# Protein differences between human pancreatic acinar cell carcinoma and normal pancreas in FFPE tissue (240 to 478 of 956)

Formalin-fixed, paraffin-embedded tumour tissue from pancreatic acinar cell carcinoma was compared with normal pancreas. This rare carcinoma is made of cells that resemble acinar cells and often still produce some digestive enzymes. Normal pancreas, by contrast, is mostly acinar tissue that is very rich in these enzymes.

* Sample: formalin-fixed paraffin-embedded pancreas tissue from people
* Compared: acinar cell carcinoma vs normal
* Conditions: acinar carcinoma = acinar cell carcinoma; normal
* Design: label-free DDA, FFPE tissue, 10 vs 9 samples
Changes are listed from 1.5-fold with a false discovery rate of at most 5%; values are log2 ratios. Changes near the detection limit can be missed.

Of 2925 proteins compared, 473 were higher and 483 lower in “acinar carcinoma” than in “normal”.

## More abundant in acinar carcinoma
Pre-mRNA-splicing factor SPF27 (BCAS2): +1.5, 10/10 agree, q=0.01; Calcyclin-binding protein (CACYBP): +1.5, 10/10 agree, q=0.004; Parafibromin (CDC73): +1.5, 9/10 agree, q=0.03; Double-stranded RNA-specific adenosine deaminase (B7Z8Y3): +1.4, 10/10 agree, q=6e-05; Heterogeneous nuclear ribonucleoprotein F (HNRNPF): +1.4, 10/10 agree, q=1e-07; Amine oxidase [flavin-containing] A (MAOA): +1.4, 9/10 agree, q=0.0004; Osteoclast-stimulating factor 1 (OSTF1): +1.4, 9/10 agree, q=0.001; Heterogeneous nuclear ribonucleoprotein H3 (HNRNPH3): +1.4, 10/10 agree, q=2e-06; Insulin-like growth factor-binding protein 7 (IGFBP7): +1.4, 9/9 agree, q=7e-05; THO complex subunit 2 (THOC2): +1.4, 10/10 agree, q=0.0005; Proliferating cell nuclear antigen (PCNA): +1.4, 10/10 agree, q=2e-05; Acidic leucine-rich nuclear phosphoprotein 32 family member E (ANP32E): +1.4, 10/10 agree, q=1e-06; Alpha-2-antiplasmin (SERPINF2): +1.4, 9/9 agree, q=0.005; Actin-like protein 6A (ACTL6A): +1.4, 10/10 agree, q=0.0001.
Vacuolar protein sorting-associated protein 26B (VPS26B): +1.4, 10/10 agree, q=0.004; Tubulin beta chain (TUBB): +1.4, 10/10 agree, q=2e-05; Carboxypeptidase Q (CPQ): +1.4, 9/10 agree, q=0.002; GDH/6PGL endoplasmic bifunctional protein (H6PD): +1.4, 8/9 agree, q=0.003; Basal cell adhesion molecule (BCAM): +1.4, 7/8 agree, q=0.03; Replication protein A 70 kDa DNA-binding subunit (RPA1): +1.4, 10/10 agree, q=0.0008; Dermatopontin (DPT): +1.4, 9/9 agree, q=0.005; Inter-alpha-trypsin inhibitor heavy chain H2 (ITIH2): +1.4, 9/9 agree, q=0.03; Serine/threonine-protein kinase mTOR (MTOR): +1.4, 9/10 agree, q=0.03; SUMO-activating enzyme subunit 1 (SAE1): +1.3, 10/10 agree, q=7e-05; THO complex subunit 6 (THOC6): +1.3, 10/10 agree, q=0.001; Complement factor B (CFB): +1.3, 9/10 agree, q=0.02; Cleavage stimulation factor subunit 3 (CSTF3): +1.3, 10/10 agree, q=0.0001; Protein-glutamine gamma-glutamyltransferase 2 (TGM2): +1.3, 8/9 agree, q=0.05.
Serine hydrolase RBBP9 (RBBP9): +1.3, 10/10 agree, q=0.008; SUMO-activating enzyme subunit 2 (UBA2): +1.3, 10/10 agree, q=0.0001; Protein transport protein Sec23A (SEC23A): +1.3, 9/10 agree, q=0.004; Heterogeneous nuclear ribonucleoprotein D-like (HNRNPDL): +1.3, 10/10 agree, q=2e-06; Apoptosis regulator BAX (BAX): +1.3, 10/10 agree, q=0.0006; U5 small nuclear ribonucleoprotein 40 kDa protein (SNRNP40): +1.3, 10/10 agree, q=1e-05; Kininogen-1 (KNG1): +1.3, 9/10 agree, q=0.01; Chloride intracellular channel protein 1 (CLIC1): +1.3, 9/10 agree, q=0.0002; Collagen alpha-1(I) chain (COL1A1): +1.3, 8/9 agree, q=0.01; Dihydropyrimidinase-related protein 3 (DPYSL3): +1.3, 8/10 agree, q=0.03; Deoxyuridine 5'-triphosphate nucleotidohydrolase, mitochondrial (DUT): +1.3, 9/10 agree, q=0.03; Epididymis luminal protein 213 (HEL-213): +1.3, 9/10 agree, q=0.04; Apolipoprotein L2 (APOL2): +1.3, 8/10 agree, q=0.04; U2 snRNP-associated SURP motif-containing protein (U2SURP): +1.3, 10/10 agree, q=0.003.
Transcription elongation regulator 1 (TCERG1): +1.3, 10/10 agree, q=0.0002; Membrane-associated progesterone receptor component 1 (PGRMC1): +1.3, 10/10 agree, q=7e-06; Pseudouridylate synthase 1 homolog (PUS1): +1.3, 10/10 agree, q=0.04; Polyadenylate-binding protein 2 (PABPN1): +1.3, 10/10 agree, q=4e-07; Heterogeneous nuclear ribonucleoprotein A0 (HNRNPA0): +1.3, 10/10 agree, q=1e-06; Heterogeneous nuclear ribonucleoprotein A/B (HNRNPAB): +1.3, 10/10 agree, q=0.0001; Microfibril-associated glycoprotein 4 (MFAP4): +1.3, 7/8 agree, q=0.02; Splicing factor U2AF 35 kDa subunit (U2AF1/U2AF1L4): +1.3, 10/10 agree, q=3e-07; Collagen alpha-2(I) chain (COL1A2): +1.3, 8/9 agree, q=0.002; FAD synthase (FLAD1): +1.3, 9/10 agree, q=0.05; High mobility group protein B3 (HMGB3): +1.2, 7/8 agree, q=0.05; Phosphomevalonate kinase (PMVK): +1.2, 10/10 agree, q=0.0002; 182 kDa tankyrase-1-binding protein (TNKS1BP1): +1.2, 9/10 agree, q=0.0006; RNA-binding protein 12 (RBM12): +1.2, 10/10 agree, q=1e-05.
Ribonuclease T2 (RNASET2): +1.2, 8/10 agree, q=0.04; Interferon-induced, double-stranded RNA-activated protein kinase (EIF2AK2): +1.2, 10/10 agree, q=0.0007; UDP-glucose 4-epimerase (GALE): +1.2, 9/10 agree, q=0.02; Lysosomal alpha-mannosidase (MAN2B1): +1.2, 10/10 agree, q=0.04; Plasminogen (PLG): +1.2, 9/10 agree, q=0.01; Far upstream element-binding protein 2 (KHSRP): +1.2, 10/10 agree, q=3e-07; DNA-directed RNA polymerases I, II, and III subunit RPABC3 (POLR2H): +1.2, 10/10 agree, q=0.004; Angiotensinogen (AGT): +1.2, 10/10 agree, q=0.005; Double-stranded RNA-binding protein Staufen homolog 1 (STAU1): +1.2, 10/10 agree, q=0.005; Cation-dependent mannose-6-phosphate receptor (M6PR): +1.2, 8/8 agree, q=0.0002; General transcription factor II-I (GTF2I): +1.2, 10/10 agree, q=0.0001; Fatty acid synthase (FASN): +1.2, 10/10 agree, q=0.0009; Trans-Golgi network integral membrane protein 2 (TGOLN2): +1.2, 2/2 agree, q=0.009; Aspartate--tRNA ligase, mitochondrial (DARS2): +1.2, 9/10 agree, q=0.02.
Syntaxin-7 (STX7): +1.2, 9/10 agree, q=0.0007; ProSAAS (PCSK1N): +1.2, 5/5 agree, q=0.02; Gamma-tubulin complex component 6 (TUBGCP6): +1.2, 8/8 agree, q=0.003; Beta-galactosidase (GLB1): +1.2, 10/10 agree, q=0.002; DNA topoisomerase 1 (TOP1): +1.2, 10/10 agree, q=0.0007; Protein phosphatase 1 regulatory subunit 12A (PPP1R12A): +1.2, 10/10 agree, q=0.0001; Ribonucleoprotein PTB-binding 1 (RAVER1): +1.2, 9/10 agree, q=0.0009; Platelet-activating factor acetylhydrolase IB subunit alpha1 (PAFAH1B3): +1.2, 9/10 agree, q=0.002; Transforming growth factor beta-1-induced transcript 1 protein (TGFB1I1): +1.2, 9/9 agree, q=0.005; Twinfilin-1 (TWF1): +1.2, 10/10 agree, q=3e-05; Cleavage and polyadenylation specificity factor subunit 6 (CPSF6): +1.1, 10/10 agree, q=2e-07; Protein argonaute-2 (AGO2): +1.1, 10/10 agree, q=9e-05; TATA-binding protein-associated factor 2N (TAF15): +1.1, 10/10 agree, q=1e-06; Small nuclear ribonucleoprotein Sm D2 (SNRPD2): +1.1, 10/10 agree, q=2e-06.
THO complex subunit 4 (ALYREF): +1.1, 10/10 agree, q=5e-06; Host cell factor 1 (HCFC1): +1.1, 10/10 agree, q=5e-06; Mitochondrial-processing peptidase subunit beta (PMPCB): +1.1, 10/10 agree, q=0.002; Early endosome antigen 1 (EEA1): +1.1, 9/10 agree, q=0.02; Elongin-B (ELOB): +1.1, 10/10 agree, q=5e-06; Thy-1 membrane glycoprotein (THY1): +1.1, 9/10 agree, q=0.01; Heterogeneous nuclear ribonucleoprotein A1 (HNRNPA1): +1.1, 10/10 agree, q=7e-06; GTP-binding nuclear protein Ran (RAN): +1.1, 10/10 agree, q=4e-07; Septin-9 (SEPTIN9): +1.1, 10/10 agree, q=9e-06; Nucleosome assembly protein 1-like 1 (NAP1L1): +1.1, 10/10 agree, q=0.001; ATP-binding cassette sub-family D member 3 (ABCD3): +1.1, 10/10 agree, q=0.001; DnaJ homolog subfamily B member 1 (DNAJB1): +1.1, 10/10 agree, q=7e-05; Ragulator complex protein LAMTOR2 (LAMTOR2): +1.1, 9/9 agree, q=0.04; Protein PML (PML): +1.1, 10/10 agree, q=0.0005.
Ubiquitin-associated protein 2-like (UBAP2L): +1.1, 10/10 agree, q=2e-05; Protein SON (SON): +1.1, 10/10 agree, q=0.002; NAD-dependent malic enzyme, mitochondrial (ME2): +1.1, 10/10 agree, q=7e-05; Acidic leucine-rich nuclear phosphoprotein 32 family member A (ANP32A): +1.1, 10/10 agree, q=0.0001; Bifunctional phosphoribosylaminoimidazole carboxylase/phosphoribosylaminoimidazole succinocarboxamide synthetase (PAICS): +1.1, 10/10 agree, q=9e-05; Grancalcin (GCA): +1.1, 10/10 agree, q=0.005; Fructose-bisphosphate aldolase C (ALDOC): +1.1, 10/10 agree, q=0.001; Histone deacetylase 2 (HDAC2): +1.1, 9/10 agree, q=0.0001; Extended synaptotagmin-2 (ESYT2): +1.1, 10/10 agree, q=0.004; Rho GDP-dissociation inhibitor 2 (ARHGDIB): +1.1, 9/10 agree, q=0.009; Plastin-2 (LCP1): +1.1, 9/10 agree, q=0.05; Complement component C9 (C9): +1.0, 9/10 agree, q=0.01; Tripeptidyl-peptidase 1 (TPP1): +1.0, 9/10 agree, q=0.02; Fatty acid CoA ligase Acsl3 (ACSL3): +1.0, 10/10 agree, q=0.003.
Glutathione peroxidase 3 (GPX3): +1.0, 8/9 agree, q=0.005; Tubulin beta-3 chain (TUBB3): +1.0, 9/10 agree, q=0.03; Transgelin-2 (TAGLN2): +1.0, 9/10 agree, q=0.002; NADP-dependent malic enzyme (ME1): +1.0, 10/10 agree, q=0.03; Beta-hexosaminidase subunit beta (HEXB): +1.0, 10/10 agree, q=0.0003; Serine/arginine-rich splicing factor 1 (SRSF1): +1.0, 10/10 agree, q=2e-06; Serine/arginine-rich splicing factor 6 (SRSF6): +1.0, 10/10 agree, q=6e-06; U1 small nuclear ribonucleoprotein 70 kDa (SNRNP70): +1.0, 10/10 agree, q=3e-06.

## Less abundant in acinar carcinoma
PDZ domain-containing protein GIPC2 (GIPC2): -1.5, 10/10 agree, q=0.0004; Pyrroline-5-carboxylate reductase 1, mitochondrial (PYCR1): -1.5, 10/10 agree, q=0.0001; Protein ERGIC-53 (LMAN1): -1.5, 10/10 agree, q=2e-07; N(G),N(G)-dimethylarginine dimethylaminohydrolase 1 (DDAH1): -1.4, 10/10 agree, q=3e-05; Transmembrane protein 41B (TMEM41B): -1.4, 5/6 agree, q=0.02; Peroxiredoxin-4 (PRDX4): -1.4, 10/10 agree, q=2e-05; Mesencephalic astrocyte-derived neurotrophic factor (MANF): -1.4, 10/10 agree, q=5e-05; Lipoamide acyltransferase component of branched-chain alpha-keto acid dehydrogenase complex, mitochondrial (DBT): -1.4, 10/10 agree, q=0.0002.
ADP-ribose glycohydrolase MACROD1 (MACROD1): -1.4, 9/9 agree, q=0.0002; Dolichyl-diphosphooligosaccharide--protein glycosyltransferase subunit STT3A (STT3A): -1.4, 10/10 agree, q=2e-05; Alpha-1,2-mannosyltransferase ALG9 (ALG9): -1.4, 8/8 agree, q=2e-05; Tetratricopeptide repeat protein 38 (TTC38): -1.4, 10/10 agree, q=0.003; Kynurenine--oxoglutarate transaminase 3 (KYAT3): -1.4, 9/9 agree, q=0.002; NADP-dependent malic enzyme, mitochondrial (ME3): -1.4, 5/5 agree, q=0.02; Electron transfer flavoprotein-ubiquinone oxidoreductase, mitochondrial (ETFDH): -1.4, 8/10 agree, q=0.04; Putative ribosomal protein eL39-like 5 (RPL39P5/RPL39): -1.4, 9/9 agree, q=1e-05.
Aminomethyltransferase, mitochondrial (AMT): -1.4, 5/5 agree, q=6e-05; Protein transport protein Sec61 subunit gamma (SEC61G): -1.4, 8/8 agree, q=1e-06; BOS complex subunit NCLN (NCLN): -1.4, 10/10 agree, q=2e-05; Methylmalonate-semialdehyde/malonate-semialdehyde dehydrogenase [acylating], mitochondrial (ALDH6A1): -1.4, 9/10 agree, q=0.005; Metal cation symporter ZIP14 (SLC39A14): -1.4, 8/9 agree, q=0.003; Fructose-1,6-bisphosphatase 1 (FBP1): -1.4, 10/10 agree, q=0.0001; E3 UFM1-protein ligase 1 (UFL1): -1.4, 10/10 agree, q=2e-07; Small ribosomal subunit protein uS19 (RPS15): -1.4, 10/10 agree, q=6e-05.
Large ribosomal subunit protein uL23 (RPL23A): -1.4, 10/10 agree, q=4e-07; Echinoderm microtubule-associated protein-like 4 (EML4): -1.4, 9/10 agree, q=0.0006; Dolichyl-diphosphooligosaccharide--protein glycosyltransferase subunit 2 (RPN2): -1.4, 10/10 agree, q=7e-06; Hypoxia up-regulated protein 1 (HYOU1): -1.4, 10/10 agree, q=5e-05; Guanidinoacetate N-methyltransferase (GAMT): -1.4, 9/10 agree, q=0.005; Mannose-1-phosphate guanylyltransferase regulatory subunit alpha (GMPPA): -1.4, 10/10 agree, q=4e-07; Catechol O-methyltransferase domain-containing protein 1 (COMTD1): -1.3, 9/10 agree, q=0.006; Reticulon-3 (RTN3): -1.3, 10/10 agree, q=2e-06.
Beta-1-syntrophin (SNTB1): -1.3, 9/10 agree, q=9e-05; Vacuolar protein sorting-associated protein 18 homolog (VPS18): -1.3, 6/6 agree, q=0.02; Carnitine O-acetyltransferase (CRAT): -1.3, 9/10 agree, q=0.004; Glutamate--cysteine ligase catalytic subunit (GCLC): -1.3, 10/10 agree, q=0.0005; Acetyl-CoA acetyltransferase, mitochondrial (ACAT1): -1.3, 10/10 agree, q=0.0009; Calreticulin (CALR): -1.3, 10/10 agree, q=2e-07; Mannose-P-dolichol utilization defect 1 protein (MPDU1): -1.3, 9/9 agree, q=0.0001; BLOC-1-related complex subunit 6 (BORCS6): -1.3, 9/9 agree, q=0.004.
Protein odr-4 homolog (ODR4): -1.3, 10/10 agree, q=5e-05; Dolichol-phosphate mannosyltransferase subunit 1 (DPM1): -1.3, 10/10 agree, q=2e-05; Phosphoacetylglucosamine mutase (PGM3): -1.3, 10/10 agree, q=4e-06; Alanine--tRNA ligase, cytoplasmic (AARS1): -1.3, 10/10 agree, q=1e-06; Keratin, type I cytoskeletal 18 (KRT18): -1.3, 9/10 agree, q=6e-05; DnaJ homolog subfamily C member 3 (DNAJC3): -1.3, 10/10 agree, q=8e-05; Leucine carboxyl methyltransferase 1 (LCMT1): -1.2, 7/7 agree, q=0.007; BOS complex subunit NOMO1 (NOMO1): -1.2, 10/10 agree, q=6e-05.
Staphylococcal nuclease domain-containing protein 1 (SND1): -1.2, 10/10 agree, q=4e-07; Peptidyl-prolyl cis-trans isomerase FKBP2 (FKBP2): -1.2, 10/10 agree, q=1e-05; Small ribosomal subunit protein eS7 (RPS7): -1.2, 10/10 agree, q=1e-06; Glutathione hydrolase 7 (GGT7): -1.2, 5/6 agree, q=0.04; Keratin, type II cytoskeletal 8 (KRT8): -1.2, 10/10 agree, q=0.0002; Ribosome-binding protein 1 (RRBP1): -1.2, 9/10 agree, q=0.004; Signal recognition particle subunit SRP54 (SRP54): -1.2, 10/10 agree, q=3e-05; cAMP-dependent protein kinase type II-beta regulatory subunit (PRKAR2B): -1.2, 3/3 agree, q=0.02.
E3 ubiquitin-protein ligase CHIP (STUB1): -1.2, 7/7 agree, q=0.005; Oligosaccharyltransferase complex subunit OSTC (OSTC): -1.2, 8/8 agree, q=0.003; Very-long-chain 3-oxoacyl-CoA reductase (HSD17B12): -1.2, 10/10 agree, q=1e-05; Trypsin-2 (PRSS2): -1.2, 8/10 agree, q=0.03; CDK5 regulatory subunit-associated protein 3 (CDK5RAP3): -1.2, 10/10 agree, q=1e-06; Hydroxyacylglutathione hydrolase, mitochondrial (HAGH): -1.2, 10/10 agree, q=9e-06; Signal recognition particle subunit SRP72 (SRP72): -1.2, 10/10 agree, q=5e-06; Histone H1.0 (H1-0): -1.2, 9/10 agree, q=0.002.
Epoxide hydrolase 1 (EPHX1): -1.2, 9/10 agree, q=0.008; Small ribosomal subunit protein uS10 (RPS20): -1.2, 10/10 agree, q=1e-06; Phosphoglucomutase-1 (PGM1): -1.2, 10/10 agree, q=0.0002; Galectin-4 (LGALS4): -1.2, 7/8 agree, q=0.02; Leukocyte elastase inhibitor (SERPINB1): -1.2, 9/10 agree, q=0.002; Alanyl-tRNA editing protein Aarsd1 (AARSD1): -1.2, 6/6 agree, q=0.003; Large ribosomal subunit protein uL6 (RPL9): -1.2, 10/10 agree, q=6e-07; NADH dehydrogenase [ubiquinone] 1 alpha subcomplex subunit 6 (NDUFA6): -1.2, 10/10 agree, q=6e-05.
Spermidine synthase (SRM): -1.2, 10/10 agree, q=8e-05; Branched-chain-amino-acid aminotransferase, mitochondrial (BCAT2): -1.2, 9/10 agree, q=0.0009; Large ribosomal subunit protein eL6 (RPL6): -1.2, 10/10 agree, q=2e-06; Multiple coagulation factor deficiency protein 2 (MCFD2): -1.1, 3/3 agree, q=0.001; Nondiscriminating glutamyl-tRNA synthetase EARS2, mitochondrial (EARS2): -1.1, 6/6 agree, q=0.0003; Ubiquitin-like modifier-activating enzyme 5 (UBA5): -1.1, 10/10 agree, q=4e-05; Serine--tRNA ligase, cytoplasmic (SARS1): -1.1, 10/10 agree, q=6e-07; Radixin (RDX): -1.1, 9/10 agree, q=0.001.
Acetyl-coenzyme A transporter 1 (SLC33A1): -1.1, 10/10 agree, q=2e-05; Dolichyl-diphosphooligosaccharide--protein glycosyltransferase subunit 1 (RPN1): -1.1, 10/10 agree, q=2e-05; NADH dehydrogenase [ubiquinone] 1 alpha subcomplex subunit 7 (NDUFA7): -1.1, 7/7 agree, q=0.001; Transducin beta-like protein 2 (TBL2): -1.1, 9/10 agree, q=0.002; Laminin subunit alpha-4 (LAMA4): -1.1, 10/10 agree, q=0.01; Syntaxin-5 (STX5): -1.1, 9/9 agree, q=4e-05; La-related protein 4 (LARP4): -1.1, 8/9 agree, q=0.02; Large ribosomal subunit protein uL24 (RPL26): -1.1, 10/10 agree, q=3e-06.
Guanine nucleotide-exchange factor SEC12 (PREB): -1.1, 10/10 agree, q=0.0005; Translocon-associated protein subunit delta (SSR4): -1.1, 10/10 agree, q=2e-05; Large ribosomal subunit protein uL1 (RPL10A): -1.1, 10/10 agree, q=6e-07; Nuclear factor 1 C-type (NFIC): -1.1, 8/8 agree, q=0.0002; AP-1 complex subunit mu-2 (AP1M2): -1.1, 9/10 agree, q=0.001; N-terminal kinase-like protein (SCYL1): -1.1, 10/10 agree, q=0.002; Large ribosomal subunit protein uL3 (RPL3): -1.1, 10/10 agree, q=2e-07; Large ribosomal subunit protein uL22 (RPL17): -1.1, 10/10 agree, q=3e-07.
Core histone macro-H2A.2 (MACROH2A2): -1.1, 9/10 agree, q=0.008; Glycine--tRNA ligase (GARS1): -1.1, 10/10 agree, q=0.0005; Membrane-associated progesterone receptor component 2 (PGRMC2): -1.1, 10/10 agree, q=2e-05; Lactadherin (MFGE8): -1.1, 8/9 agree, q=0.003; Receptor expression-enhancing protein 5 (REEP5): -1.1, 8/8 agree, q=0.0005; Cytochrome b5 (CYB5A): -1.1, 10/10 agree, q=5e-05; 3-hydroxyisobutyryl-CoA hydrolase, mitochondrial (HIBCH): -1.1, 8/10 agree, q=0.01; Small ribosomal subunit protein uS15 (RPS13): -1.1, 10/10 agree, q=1e-06.
Sec1 family domain-containing protein 1 (SCFD1): -1.1, 10/10 agree, q=7e-07; RPS10: -1.1, 10/10 agree, q=3e-06; Haloacid dehalogenase-like hydrolase domain-containing protein 2 (HDHD2): -1.0, 9/10 agree, q=0.002; Putative protein-lysine deacylase ABHD14B (ABHD14B): -1.0, 9/10 agree, q=0.01; Retinoic acid receptor responder protein 2 (RARRES2): -1.0, 9/9 agree, q=0.006; Armadillo repeat-containing protein 8 (ARMC8): -1.0, 10/10 agree, q=0.01; Ras-related protein R-Ras2 (RRAS2): -1.0, 7/7 agree, q=0.001; Protein FAM98C (FAM98C): -1.0, 8/8 agree, q=0.0002.
Insulin receptor (INSR): -1.0, 9/9 agree, q=0.04; Carnitine O-palmitoyltransferase 1, liver isoform (CPT1A): -1.0, 9/10 agree, q=0.005; 2-oxoisovalerate dehydrogenase subunit alpha, mitochondrial (BCKDHA): -1.0, 9/10 agree, q=0.004; Glutaminase kidney isoform, mitochondrial (GLS): -1.0, 10/10 agree, q=0.002; Transmembrane protein 87A (TMEM87A): -1.0, 8/9 agree, q=0.01; Small ribosomal subunit protein uS11 (RPS14): -1.0, 10/10 agree, q=7e-05; Large ribosomal subunit protein eL19 (RPL19): -1.0, 10/10 agree, q=2e-06.